Danio rerio rbm28 (RNA-binding protein 28)

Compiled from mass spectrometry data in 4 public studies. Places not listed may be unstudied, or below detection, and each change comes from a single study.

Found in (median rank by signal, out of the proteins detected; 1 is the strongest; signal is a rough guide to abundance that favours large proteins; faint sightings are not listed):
- larva: no. 3200 of 6000 (1 study)
- PAC2 cells: no. 3500 of 6400 (1 study)
- liver: no. 3300 of 5200 (1 study)
- larval trunk: no. 4200 of 6800 (1 study)